## Saccharomyces cerevisiae Riboflavin synthase (RIB5) [P38145]

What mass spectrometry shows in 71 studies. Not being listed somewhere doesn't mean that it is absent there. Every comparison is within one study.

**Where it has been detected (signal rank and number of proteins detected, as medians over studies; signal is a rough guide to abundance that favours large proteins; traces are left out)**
  cultured cells	no. 1100 of 3200 (69 studies, middle half 810 to 1500)

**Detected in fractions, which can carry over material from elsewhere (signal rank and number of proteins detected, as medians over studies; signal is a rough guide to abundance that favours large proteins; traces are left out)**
  cultured cells, soluble fraction	no. 720 of 2700 (2 studies, 670 to 770)
  cultured cells, cytosol	no. 770 of 2600 (1 study)

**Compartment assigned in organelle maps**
  cytosol	yeast cells

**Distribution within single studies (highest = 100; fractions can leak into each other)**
  fractions of cultured cells: cytosol 100, 3,000 g pellet 26, 12,000 g pellet 21, 6,000 g pellet 18, down to 24,000 g pellet 13

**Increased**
  soluble fraction of Saccharomyces cerevisiae cultures | 37 °C for 30 min then recovery at 25 °C vs 25 °C | 1.7x (n=3)
  soluble fraction of Saccharomyces cerevisiae cultures | 42 °C for 30 min then recovery at 25 °C vs 25 °C | 1.7x (n=3)
  ymr1∆ inp53∆ mutant Saccharomyces cerevisiae cells | tryptophan-lacking vs tryptophan-containing medium, both in hydroxyurea | 2.7x (n=3)
  diploid SK1 budding yeast cells | 10 h vs 0 h in sporulation medium | 1.7x (n=3)
  clarified lysate of Saccharomyces cerevisiae BY4742 cells from log-phase culture | desiccated and rehydrated soluble fraction vs total lysate | 2x (n=3)

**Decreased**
  Saccharomyces cerevisiae W303-derived yeast cells | atg13 deletion vs wild type, both under nitrogen starvation | 1.7x (n=3)
  Saccharomyces cerevisiae W303-derived yeast cells | atg13 pho81 double deletion vs wild type, both under nitrogen starvation | 1.6x (n=3)

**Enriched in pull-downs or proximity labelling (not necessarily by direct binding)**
  anti-ALFA pull-downs from Saccharomyces cerevisiae cells | ALFA-tagged Lcb1 lacking transmembrane helix 1 pull-down vs untagged control pull-down | quantified only in Lcb1 ΔTM1 (n=3)

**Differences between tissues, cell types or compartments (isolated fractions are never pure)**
  Saccharomyces cerevisiae cells expressing Elo3 bait grown in SCD complete medium | Elo3-isolated ER membranes vs whole cell lysate | 6.5x lower (n=3)
  Saccharomyces cerevisiae cells expressing Rtn1 bait grown in SCD complete medium | Rtn1-isolated ER membranes vs whole cell lysate | 7x lower (n=3)